dapA (4-hydroxy-tetrahydrodipicolinate synthase), Akkermansia muciniphila

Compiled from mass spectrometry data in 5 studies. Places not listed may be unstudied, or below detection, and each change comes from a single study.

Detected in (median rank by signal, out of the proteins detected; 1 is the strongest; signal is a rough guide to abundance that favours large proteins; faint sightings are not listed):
cultured cells: no. 270 of 1300 (3 studies, 80 to 680)
feces (Mus musculus with Bacteroides caecimuris with Akkermansia muciniphila): no. 740 of 3900 (1 study)

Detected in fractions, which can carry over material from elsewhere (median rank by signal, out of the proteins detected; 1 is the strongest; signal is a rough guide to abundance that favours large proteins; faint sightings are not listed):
cultured cells, EV-free supernatant: no. 100 of 1000 (1 study)

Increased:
added Akkermansia muciniphila vs Bacteroides caecimuris alone, in control mice — feces of gnotobiotic mice colonized with Bacteroides caecimuris — quantified only in wild type, +Akkermansia (n=6)
added Akkermansia muciniphila vs Bacteroides caecimuris alone, in Hsp60-deleted mice — feces of gnotobiotic mice colonized with Bacteroides caecimuris — quantified only in Hsp60 deletion, +Akkermansia (n=6)

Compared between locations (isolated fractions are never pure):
extracellular vesicles vs EV-free supernatant — secreted fractions of Akkermansia muciniphila culture medium — 6.7-fold lower (n=3)